**PP_2130 (Soluble lytic transglycosylase, putative), Pseudomonas putida**

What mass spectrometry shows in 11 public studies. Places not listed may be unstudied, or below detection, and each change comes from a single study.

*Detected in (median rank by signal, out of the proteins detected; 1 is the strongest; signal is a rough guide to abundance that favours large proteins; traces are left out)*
  cultured cells: rank 1000 of 2100 (10 studies, middle half 950 to 1200)

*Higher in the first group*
  fleQ deletion vs parent strain, in engineered Pseudomonas putida KT2440 strain 2162 cells: 2× (n=4)
  1 g/L isoprenol vs glucose, in Pseudomonas putida KT2440 wild-type cells carrying plasmid pTE518: 10× (n=2)

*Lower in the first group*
  L-malate added to D-alanine vs D-alanine alone, in engineered Pseudomonas putida KT2440 strain grown in M9 minimal medium: 2.5× (n=3)
  24 h vs 8 h in deepwell plates, in Pseudomonas putida KT2440 engineered strain 2595: 6.9× (n=3)
  48 h vs 8 h in deepwell plates, in Pseudomonas putida KT2440 engineered strain 2595: 7.6× (n=3)
  48 h vs 8 h in tubes, in Pseudomonas putida KT2440 engineered strain 2595: 36× (n=3)
  CRISPRi PP_0368+PP_0812+PP_0814 vs control strain, in Pseudomonas putida KT2440 CRISPRi strains engineered for isoprenol production: 2.7× (n=3)
  CRISPRi PP_0751+PP_0814+PP_4189 vs control strain, in Pseudomonas putida KT2440 CRISPRi strains engineered for isoprenol production: 2.8× (n=3)
  CRISPRi PP_0812+PP_0813+PP_1317 vs control strain, in Pseudomonas putida KT2440 CRISPRi strains engineered for isoprenol production: 9.7× (n=3)
  CRISPRi PP_0812+PP_0813+PP_4189 vs control strain, in Pseudomonas putida KT2440 CRISPRi strains engineered for isoprenol production: 4.1× (n=3)
  acetate-evolved clone vs parental strain, both grown in 100 mM acetate, in genome-reduced Pseudomonas putida KT2440 SEM1.4 cells grown on acetate minimal medium: 1.8× (n=4)